## FANCI, FA complementation group I in Chlorocebus sabaeus [A0A0D9RX69]

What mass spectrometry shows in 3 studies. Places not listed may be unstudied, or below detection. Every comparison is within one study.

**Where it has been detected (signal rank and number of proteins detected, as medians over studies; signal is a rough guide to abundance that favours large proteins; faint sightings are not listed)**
COS-7 cells  #2000 of 7900 (1 study)
Vero E6 cells  #3000 of 6100 (1 study)
Vero E6 cells (Chlorocebus sabaeus with Severe acute respiratory syndrome coronavirus 2)  #3300 of 6100 (1 study)

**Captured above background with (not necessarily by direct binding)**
GFP-Rac1 Q61L pull-down vs GFP alone, in anti-GFP pull-downs from transfected COS7 cells: quantified only in Rac1 Q61L (n=3)
GFP-Rac1 P29S/Q61L pull-down vs GFP alone, in anti-GFP pull-downs from transfected COS7 cells: quantified only in Rac1 P29S/Q61L (n=3)